# At3g12370 Ribosomal protein L10 family protein in Arabidopsis thaliana

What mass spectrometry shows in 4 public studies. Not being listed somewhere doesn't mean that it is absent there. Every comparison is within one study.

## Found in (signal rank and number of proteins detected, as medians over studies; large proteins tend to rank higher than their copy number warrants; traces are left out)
- embryo [no. 1100 of 1900 (1 study)]
- cell suspension culture [no. 3000 of 4800 (1 study)]
- leaf [no. 3000 of 4300 (1 study)]
- seedling [no. 3700 of 6100 (1 study)]